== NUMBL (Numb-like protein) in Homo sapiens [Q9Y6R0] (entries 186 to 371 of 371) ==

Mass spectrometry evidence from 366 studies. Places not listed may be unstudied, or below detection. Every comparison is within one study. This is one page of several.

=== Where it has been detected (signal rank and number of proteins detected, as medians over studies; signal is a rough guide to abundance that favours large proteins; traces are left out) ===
KYSE-270 cells | rank 4800 of 8300 (1 study)
AC16 cells | rank 4200 of 6500 (2 studies)
HAP1 cells | rank 4400 of 7100 (5 studies, 3900 to 5700)
Panc-1 cells | rank 4700 of 7800 (3 studies, 3100 to 5200)
JJN-3 cells | rank 4800 of 8400 (1 study)
LPS141 cells | rank 4800 of 8200 (1 study)
synovial membrane | rank 4400 of 7000 (1 study)
placenta barrier model | rank 4400 of 7000 (1 study)
LNCaP AI cells | rank 4400 of 6700 (1 study)
MFM223 and MDA-MB-231 cells | rank 4400 of 6900 (1 study)
HFFF-TERT fibroblasts | rank 4400 of 6900 (2 studies, 3600 to 5300)
QBI-293 cells | rank 4500 of 7000 (1 study)
liver metastasis | rank 4500 of 7000 (1 study)
HUVEC-CS cells | rank 4100 of 5900 (1 study)
peripheral blood mononuclear cells | rank 4300 of 6300 (1 study)
HFFF2 cells | rank 4400 of 6700 (1 study)
SW620 cells | rank 4500 of 6800 (1 study)
colorectal tumor | rank 5500 of 10000 (1 study)
lymphoma cell lines | rank 5200 of 9100 (1 study)
iPSC-derived midbrain progenitor cells | rank 4500 of 6700 (1 study)
HEK293 cells | rank 4700 of 7200 (14 studies, middle half 4000 to 5100)
lung | rank 5500 of 9800 (2 studies, 5200 to 5800)
SK-MEL-2 cells | rank 5000 of 8000 (1 study)
BT-20 cells | rank 5000 of 8100 (1 study)
medulloblastoma | rank 5000 of 8200 (1 study)
iPSC-derived cardiac cells | rank 4600 of 6800 (1 study)
medulloblastoma tumor | rank 5100 of 8300 (1 study)
OPM-2 cells | rank 5100 of 8100 (1 study)
ovarian tumor | rank 5400 of 8900 (1 study)
pancreatic neuroendocrine neoplasm | rank 4700 of 7000 (1 study)
HFFF-TERT fibroblasts (Homo sapiens with Vaccinia virus) | rank 4700 of 6900 (2 studies, 4000 to 5500)
microglia | rank 4800 of 7200 (1 study)
breast | rank 4900 of 7300 (1 study)
Flp-In 293 cells | rank 5000 of 7700 (1 study)
pancreatic islets | rank 4800 of 6900 (1 study)
HMC3 cells | rank 5200 of 8100 (2 studies)
WM239A cells | rank 4900 of 7100 (1 study)
DAOY cells | rank 4900 of 7000 (1 study)
LP-1 cells | rank 5200 of 8100 (1 study)
head and neck squamous cell carcinoma tumor | rank 5600 of 9200 (1 study)
Jurkat cells | rank 5200 of 8000 (2 studies, 4100 to 6300)
SW1463 cells | rank 5400 of 8600 (1 study)
embryoid bodies | rank 5000 of 7200 (1 study)
HFFF-TERT fibroblasts (Homo sapiens with Human betaherpesvirus 5) | rank 5300 of 7800 (1 study)
GAMG cells | rank 5100 of 7400 (1 study)
HaCaT cells | rank 5500 of 8400 (3 studies, 1900 to 6200)
iPSC-derived retinal pigment epithelium | rank 5300 of 7600 (1 study)
MDA-MB-468 cells | rank 6400 of 11000 (1 study)
COR-L24 cells | rank 5800 of 8500 (1 study)
HEK293 Flp-In cells | rank 5900 of 8400 (1 study)
prostate cancer cells | rank 6400 of 9600 (1 study)
Huh7 cells | rank 6600 of 9800 (3 studies, 4800 to 7500)

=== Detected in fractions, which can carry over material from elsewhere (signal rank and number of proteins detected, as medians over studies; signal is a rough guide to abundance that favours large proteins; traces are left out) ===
hippocampus, extracellular vesicles | rank 210 of 870 (1 study)
A549 cells, early endosomes (Homo sapiens with Influenza A virus) | rank 900 of 7400 (1 study)
hippocampus, lysis buffer extract | rank 1300 of 4300 (1 study)
cerebral cortex, microvessels | rank 1500 of 6100 (1 study)
cerebral cortex, synaptoneurosomes | rank 1500 of 5400 (1 study)
foreskin fibroblasts, cytoplasm | rank 1600 of 5900 (1 study)
A549 cells, late endosomes (Homo sapiens with Influenza A virus) | rank 1900 of 7200 (1 study)
engineered vascular tissue, ECM-enriched extract (guanidine) | rank 2200 of 7800 (1 study)

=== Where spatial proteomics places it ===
nucleus | CFBE41o- cells
cytosol, including cytoskeleton | HCC827 cells
actin cytoskeleton | HEK293 cells
ribosome | SGBS adipocytes

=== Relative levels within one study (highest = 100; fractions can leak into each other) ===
soft tissue cancer cell lines 100, bone cancer cell lines 83, pleura cancer cell lines 82, central nervous system cancer cell lines 81, down to haematopoietic and lymphoid cancer cell lines 31
HCC1143 cells 100, BT-20 cells 96, CAL-51 cells 62, MDA-MB-157 cells 60, down to HCC1419 cells 49
BT-549 cells 100, MDA-MB-468 cells 57, HCC1937 cells 54, HCC2157 cells 53, down to SUM185PE cells 25
foreskin fibroblasts 100, induced pluripotent stem cells 46, embryoid bodies 39
RPMI-7951 cells 100, G-361 cells 94, A375 cells 52, SH-4 cells 29, down to SK-MEL-3 cells 26
SEM cells 100, MN-60 cells 78, 697 cells 69, BE-13 cells 68, down to SUP-B15 cells 19
SU.86.86 cells 100, KYSE-270 cells 29, COR-L24 cells 19, TT cells 10
SK-N-AS cells 100, HEK293T cells 84, CAL-33 cells 79, Jurkat cells 26
SNU-182 cells 100, PH5CH hepatocytes 45, SNU-387 cells 38, HLE cells 33, down to Hep3B cells 7
NCI-H2030 cells 100, BLM cells 72, SK-MEL-147 cells 44, NCI-H1975 cells 36, down to Jurkat cells 15
MIA PaCa-2 cells 100, SW1990 cells 20, Panc 10.05 cells 11, PANC-1 cells 8, down to HPAC cells 2
SNU-182 cells 100, PH5CH-LTm cells 48, PH5CH cells 44, SNU-387 cells 38, down to Hep3B cells 7

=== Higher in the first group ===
human A673 Ewing sarcoma cells with doxycycline-inducible EWSR1-FLI1 shRNA | doxycycline-induced EWSR1-FLI1 knockdown vs untreated | 1.6× (n=3)
extracellular vesicles isolated from human amniotic fluid | term vs second trimester gestation | 2.9× (n=6)
human ASC/TERT1 adipose-derived mesenchymal stem cells carrying an empty vector | osteogenic induction for 14 days vs growth medium (day 0), mock control cells | 1.6× (n=3)
human ASC/TERT1 adipose-derived mesenchymal stem cells carrying a control shRNA vector | osteogenic induction for 14 days vs growth medium (day 0), control shRNA cells | 1.5× (n=3)
human BT-549 breast cancer cells vs human MCF-10A breast epithelial cells | BT-549 triple-negative breast cancer cells vs non-tumorigenic MCF-10A cells | 4.2× (n=9)
10-week cortical organoids differentiated from human induced pluripotent stem cells vs human induced pluripotent stem cells (UCLiOO017-A-1 line) | cortical organoids (IDMA medium) vs undifferentiated iPSCs | 2.9× (n=3)
cultured human cells | covalent PIN1 inhibitor CL41 vs DMSO | 2.1× (n=2)
cultured human cells | covalent PIN1 inhibitor CL71 vs DMSO | 2× (n=2)
cultured human cells | covalent PIN1 inhibitor CL74 vs DMSO | 1.5× (n=2)
human HEK293 cells | SDHA knockout vs control | 1.6× (n=3)
human HEK293T cells | MLN4924 vs DMSO in complete medium | 1.6× (n=4)
human HT-1080 cells | PSTK knockout vs wild type, both treated with BSO | 1.6× (n=5)
human hiPSC-derived Ngn2-induced neurons vs human hiPSCs | Ngn2-induced neurons (18 days) vs hiPSCs | 4.7× (n=2)
H9 human embryonic stem cells differentiating into induced neurons by NGN2 induction | day 1 vs day 0 of neuronal differentiation | 3.9× (n=2)
H9 human embryonic stem cells differentiating into induced neurons by NGN2 induction | day 2 vs day 0 of neuronal differentiation | 4.8× (n=2)
H9 human embryonic stem cells differentiating into induced neurons by NGN2 induction | day 4 vs day 0 of neuronal differentiation | 2.1× (n=2)
H9 human embryonic stem cells differentiating into induced neurons by NGN2 induction | day 6 vs day 0 of neuronal differentiation | 2.2× (n=2); this study has 3 more such comparisons
human iPSC-derived cells carrying doxycycline-inducible NGN2, cultured feeder-free | day 7 of neuronal induction vs undifferentiated iPSCs | 1.6× (n=3)
human iPSC-derived cells carrying doxycycline-inducible NGN2, cultured feeder-free | day 14 of neuronal induction vs undifferentiated iPSCs | 1.7× (n=3)
human induced pluripotent stem cells differentiated into keratinocytes in culture | passage 0 vs day 17 of differentiation | 2.1× (n=5)
human KOLF2.1J iPSCs differentiated into neurons in culture | day 3 of neuronal differentiation vs undifferentiated iPSCs | 2.4× (n=5)
human KOLF2.1J iPSCs differentiated into neurons in culture | day 7 of neuronal differentiation vs undifferentiated iPSCs | 2.2× (n=5)
human KOLF2.1J iPSCs differentiated into neurons in culture | day 10 of neuronal differentiation vs undifferentiated iPSCs | 2.7× (n=5)
human KOLF2.1J iPSCs differentiated into neurons in culture | day 14 of neuronal differentiation vs undifferentiated iPSCs | 2.8× (n=5); this study has 2 more such comparisons
human NGN3-inducible iPSC-derived neurons (NGN3m line) differentiated in culture | day 1 vs day 0 of doxycycline-induced NGN3 differentiation | 7× (n=3)
human NGN3-inducible iPSC-derived neurons (NGN3m line) differentiated in culture | day 3 vs day 0 of doxycycline-induced NGN3 differentiation | 6.1× (n=3)
human NGN3-inducible iPSC-derived neurons (NGN3m line) differentiated in culture | day 5 vs day 0 of doxycycline-induced NGN3 differentiation | 6.9× (n=3)
human jejunal enteroids derived from adult stem cells | basal-out suspension culture vs Matrigel culture, both in differentiation medium for 6 days | 2.8× (n=4)
human jejunal enteroids derived from adult stem cells | apical-out suspension culture vs Matrigel culture, both in differentiation medium for 6 days | 3.4× (n=4)
human K029A melanoma cells | chronic BRAF-inhibitor resistant vs parental, both DMSO-treated | 1.5× (n=3)
immortalized human KM155C25 skeletal muscle satellite cells | differentiation day 1 (24 h) vs proliferating myoblasts (day -1) | 1.3× (n=3)
immortalized human KM155C25 skeletal muscle satellite cells | differentiation day 2 (48 h) vs proliferating myoblasts (day -1) | 1.6× (n=3)
immortalized human KM155C25 skeletal muscle satellite cells | differentiation day 3 (72 h) vs proliferating myoblasts (day -1) | 1.7× (n=3)
immortalized human KM155C25 skeletal muscle satellite cells | differentiation day 4 (96 h) vs proliferating myoblasts (day -1) | 1.6× (n=3)
human MCF10A cells | TGF-β1 (10 days) vs untreated | 2.2× (n=2)
human MDA-MB-231 breast cancer cells | palbociclib (7 days) vs DMSO, in serum-containing medium | 1.4× (n=2)
human MHH-ES-1 Ewing sarcoma cells with doxycycline-inducible EWSR1-FLI1 shRNA | doxycycline-induced EWSR1-FLI1 knockdown vs untreated | 1.8× (n=3)
human pancreatic ductal adenocarcinoma cells | sotorasib (5 days) vs DMSO | 1.8× (n=3)
human PaTu-8902 pancreatic cancer cells | 500 nM brequinar (7 days) vs DMSO | 1.5× (n=3)
human PaTu-8988T pancreatic cancer cells | 5 uM brequinar (24 h) vs DMSO | 1.3× (n=3)
human RD-ES Ewing sarcoma cells with doxycycline-inducible EWSR1-FLI1 shRNA | doxycycline-induced EWSR1-FLI1 knockdown vs untreated | 1.7× (n=3)
human ReNcell neural stem cells differentiated into neurons | day 3 vs day 0 of neuronal induction, 2D culture | 1.5× (n=2)
human ReNcell neural stem cells differentiated into neurons | day 8 vs day 0 of neuronal induction, 2D culture | 1.5× (n=2)
human ReNcell neural stem cells differentiated into neurons | day 18 vs day 0 of neuronal induction, 2D culture | 1.7× (n=2)
human ReNcell neural stem cells differentiated into neurons | day 18 vs day 0 of neuronal induction, 3D culture | 1.5× (n=2)
human SH-SY5Y neuroblastoma cells | differentiated vs undifferentiated, wild type | 2.8× (n=3)
human SH-SY5Y neuroblastoma cells | FT671 vs DMSO, undifferentiated | 2.1× (n=3)
human SH-SY5Y neuroblastoma cells | differentiation for 10 days vs undifferentiated, wild type | 1.6× (n=3)

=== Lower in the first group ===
human 22Rv1 prostate cancer cells vs human RWPE-1 benign prostate epithelial cells | 22Rv1 prostate cancer cells vs benign RWPE-1 cells, both in MEM | 1.7× (n=3)
adrenal gland tissue from children | adrenocortical tumour vs normal adrenal tissue | 3× (n=32)
human neocortex-derived neuroepithelial stem cell cultures | 30 days of differentiation vs undifferentiated stem cells | 2.5× (n=3)
human neocortex-derived neuroepithelial stem cell cultures | 60 days of differentiation vs undifferentiated stem cells | 5.2× (n=3)
human neocortex-derived neuroepithelial stem cell cultures | 90 days of differentiation vs undifferentiated stem cells | 3.2× (n=3)
human neocortex-derived neuroepithelial stem cell cultures | 120 days of differentiation vs undifferentiated stem cells | 2.2× (n=2)
embryoid bodies differentiated from human HS980 embryonic stem cells vs human HS980 embryonic stem cells | embryoid body differentiation vs undifferentiated stem cells | 1.4× (n=3)
human HEK-293 cells with a doxycycline-inducible GFP-TDP-43 wild type transgene | doxycycline induction of GFP-TDP-43 wild type vs uninduced | 1.6× (n=4)
human HEK cells with inducible His-tagged SPG7 | doxycycline-induced SPG7 E409Q vs uninduced (DMSO) | 1.6× (n=5)
human HEK293T cells | cysteine-free medium vs complete medium (24 h) | 1.7× (n=4)
human HEK293T cells | 10-fold excess cysteine vs complete medium (24 h) | 1.6× (n=4)
human HFF-1 foreskin fibroblasts | HCMV infection (72 h) vs mock, in wild-type cells | 2.2× (n=4)
human HFF-1 foreskin fibroblasts | HCMV infection (48 h) vs mock, in ZAP knockout cells | 1.9× (n=4)
human HFFF-TERT telomerase-immortalised foreskin fibroblasts | MVA infection with cytosine arabinoside (18 h) vs mock-infected | 1.3× (n=2)
human induced pluripotent stem cells 201B7 vs human dermal fibroblasts HDF1388 in culture | iPSC 201B7 vs parental dermal fibroblasts | 3.1× (n=3)
human LNCaP cells | compound T (48 h) vs DMSO | 2.2× (n=3)
human MCF7 breast cancer cells | long-term estrogen-deprived (LTED) vs parental, both serum-starved and unstimulated | 1.7× (n=3)
human MCF7 breast cancer cells | tamoxifen-resistant (TAMR) vs parental, both serum-starved and unstimulated | 2.1× (n=3)
human MCF7 breast cancer cells | long-term estrogen-deprived (LTED) cells in their own estrogen-free medium vs parental cells in normal medium | 1.8× (n=3)
human MCF7 breast cancer cells | tamoxifen-resistant (TAMR) cells with 4-hydroxytamoxifen vs parental cells in normal medium | 2× (n=3)
human MCF7 breast cancer cells | long-term estrogen deprivation vs parental regular medium | 2× (n=3)
human MDA-MB-231 triple-negative breast cancer cells | radioresistant vs parental (radiosensitive) | 2.2× (n=3)
human MiaPaCa-2 pancreatic cancer cells | FT709 (10 µM, 24 h) vs DMSO | 1.5× (n=6)
human PANC-1 pancreatic cancer cells | PRLX-93936 (500 nM, 10 h) vs DMSO | 1.6× (n=3)
human RPE1 cells arrested in G1 with palbociclib | palbociclib alone (enlarged) vs palbociclib plus Torin1 for 6 days | 1.3× (n=3)
laser-microdissected grey matter of temporal cortex from human post-mortem brain | semantic dementia vs non-demented controls | 1.5× (n=22)
chromatin fraction of human U2OS cells | H2O2 (20 min) vs untreated | 1.9× (n=4)
chromatin fraction of human U2OS cells | H2O2 (60 min) vs untreated | 1.9× (n=4)

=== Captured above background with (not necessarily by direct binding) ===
anti-HA pull-downs from human A549 cells expressing HA-tagged viral proteins | HA-SARS-CoV ORF9b pull-down vs control pull-down | 3.2× (n=4)
streptavidin bead pull-downs from lysates of differentiated human KM571 muscle cells | LNA phosphorothioate SSO pull-down vs beads alone | quantified only in LNA SSO (n=3)
streptavidin bead pull-downs from lysates of differentiated human KM571 muscle cells | 2'MOE phosphorothioate SSO pull-down vs beads alone | quantified only in 2'MOE SSO (n=3)
streptavidin bead pull-downs from lysates of differentiated human KM571 muscle cells | tcDNA phosphorothioate SSO pull-down vs beads alone | quantified only in tcDNA SSO (n=3)
streptavidin bead pull-downs from lysates of differentiated human KM571 muscle cells | tcDNA TSB-C1 pull-down vs beads alone | quantified only in tcDNA TSB-C1 (n=3)
streptavidin bead pull-downs from lysates of differentiated human KM571 muscle cells | tcDNA TSB-T3 pull-down vs beads alone | quantified only in tcDNA TSB-T3 (n=3)
BirA*-FLAG bait BioID streptavidin pull-downs from human Flp-In T-REx 293 cells | Kir2.1 wild-type BioID vs transmembrane control BioID | 7.4× (n=3)
BirA*-FLAG bait BioID streptavidin pull-downs from human Flp-In T-REx 293 cells | Kir2.1 Δ314-315 mutant BioID vs transmembrane control BioID | 3.8× (n=3)
streptavidin pull-downs of biotinylated proteins from human HEK293 Flp-In T-REx cells carrying BirA*-FLAG-HDLBP | BirA*-FLAG-HDLBP induced (doxycycline) vs uninduced, both with biotin | quantified only in HDLBP BioID (n=2)
streptavidin pull-downs of biotinylated proteins from human HEK293 DPP9 knockout Flp-In T-REx cells | HA-miniTurboID-DPP9 S730A pull-down vs cells without bait, both with thapsigargin | quantified only in mTB-DPP9 S730A bait (n=2)
streptavidin pull-downs from human HEK293T cells transiently expressing BirA* fusion proteins | HDAC1-BirA* pull-down vs BirA*-NLS | quantified only in HDAC1 bait (n=3)
immunoprecipitates from human induced pluripotent stem cells | anti-G9a pull-down vs control IgG pull-down | quantified only in G9a IP (n=3, technical repeats)

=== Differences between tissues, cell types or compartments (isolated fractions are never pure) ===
Homo sapiens A549 cells | late vs early endosomes, infected without amphotericin B | 2.6× lower (n=3)
Homo sapiens | cancer-associated fibroblasts vs cancer cell lines | 2.5× higher (n=3)
cortical brain tissue of healthy adult humans | isolated cerebral vessels vs bulk cortical tissue | 3.5× lower (n=4)
Homo sapiens | fibroblasts vs iPSCs | 2.2× higher (n=3)
Homo sapiens | foreskin fibroblasts vs H9 embryonic stem cells | 1.5× higher (n=3)
Homo sapiens foreskin fibroblasts | nuclear vs cytoplasmic fraction, mock-infected | 2.6× lower (n=3)
Homo sapiens | HepG2 cells vs PH5CH hepatocytes | 4.6× lower (n=3)
Homo sapiens iPSC-derived cortical neurons | neurites vs somata, wild-type ZNF804A | 1.8× higher (n=5)
Homo sapiens | KURAMOCHI vs OVSAHO cells | 3× higher (n=6)
Homo sapiens | KURAMOCHI vs NIHOVCAR3 cells | quantified only in KURAMOCHI (n=6)
Homo sapiens | KURAMOCHI vs CAOV3 cells | 3× higher (n=6)
human neural stem cells | nucleus vs whole cell input | 1.7× higher (n=4)
human neural stem cells | nucleus vs cytosol | 1.7× higher (n=4)

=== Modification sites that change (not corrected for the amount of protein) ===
S263 phosphorylation (Q9Y6R0): human 59M ovarian cancer cells | CT45 siRNA vs control siRNA, carboplatin | 2× higher (n=4)
S263 phosphorylation (Q9Y6R0): human foreskin fibroblast HFF-1 cells | monkeypox virus infection (24 h) vs mock | 1.8× higher (n=5)
S270 phosphorylation (Q9Y6R0): human 59M ovarian cancer cells | CT45 siRNA vs control siRNA, carboplatin | quantified only in siCT45 carboplatin (n=4)
S313 phosphorylation (Q9Y6R0): human ML-1 cells | 10% serum (10 min) vs untreated | 2.6× lower (n=4)
S324 phosphorylation (Q9Y6R0): human PANC-1 pancreatic carcinoma cells | vvDD-IL2 vaccinia virus infection vs mock | 1.3× lower (n=4)
S411 phosphorylation (Q9Y6R0): human NCI-H358 lung cancer cells | MRTX1257 (72 h) vs DMSO | 1.4× higher (n=4)
S411 phosphorylation (Q9Y6R0): human retinal pigment epithelial cells | USP7 inhibitor (4 h) vs untreated | 1.4× lower (n=2)
S411 phosphorylation (Q9Y6R0): human retinal pigment epithelial cells | okadaic acid vs untreated | 1.3× lower (n=3)
T333 phosphorylation (Q9Y6R0): human BT-474 cells | 10% serum (10 min) vs untreated | 10× lower (n=4)